## Sus scrofa Integrator complex subunit 3 (INTS3)

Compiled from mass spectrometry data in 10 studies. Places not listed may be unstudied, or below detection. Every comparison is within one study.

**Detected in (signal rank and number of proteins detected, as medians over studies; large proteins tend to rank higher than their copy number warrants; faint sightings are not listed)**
• granulosa cells: rank 990 of 3700 (2 studies, 860 to 1100)
• lung: rank 2200 of 6100 (1 study)
• peripheral blood mononuclear cells: rank 1800 of 2800 (1 study)
• proximal colon: rank 2300 of 3500 (1 study)
• endometrium: rank 2800 of 5100 (1 study)
• pancreatic ductal organoids: rank 3800 of 8300 (1 study)
• pancreas: rank 3300 of 6000 (1 study)
• liver: rank 3900 of 5600 (1 study)
• pituitary gland: rank 4200 of 6400 (1 study)